**At5g59480 (Putative ripening-related protein-like), Arabidopsis thaliana**

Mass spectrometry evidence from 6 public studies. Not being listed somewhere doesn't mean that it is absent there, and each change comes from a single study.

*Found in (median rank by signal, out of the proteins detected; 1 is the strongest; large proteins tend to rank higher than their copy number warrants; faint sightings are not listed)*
- embryo [#700 of 1900 (1 study)]
- seedling [#3300 of 5000 (1 study)]
- root [#3900 of 7100 (2 studies, 2900 to 4900)]
- whole plant [#5600 of 10000 (1 study)]

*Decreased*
- carbon starvation vs control with carbon [Arabidopsis thaliana Col-0 plants]: quantified only in control (n=4)
- carbon starvation vs control with carbon, in atg5 knockout [Arabidopsis thaliana plants]: quantified only in atg5 control (n=4)
- carbon starvation vs control with carbon, in atg7 knockout [Arabidopsis thaliana plants]: quantified only in atg7 control (n=4)
- carbon starvation vs control with carbon, in atg8 nine-gene mutant [Arabidopsis thaliana plants]: quantified only in atg8 control (n=4)